# Sus scrofa Neuronal membrane glycoprotein M6-a (GPM6A)

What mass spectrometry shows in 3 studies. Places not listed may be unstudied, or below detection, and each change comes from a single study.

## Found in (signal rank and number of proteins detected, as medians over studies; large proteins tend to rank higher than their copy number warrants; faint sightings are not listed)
  caudate nucleus	rank 140 of 5100 (1 study)
  cerebral cortex	rank 170 of 4600 (1 study)
  lung	rank 2800 of 6100 (1 study)
  pituitary gland	rank 3600 of 6400 (1 study)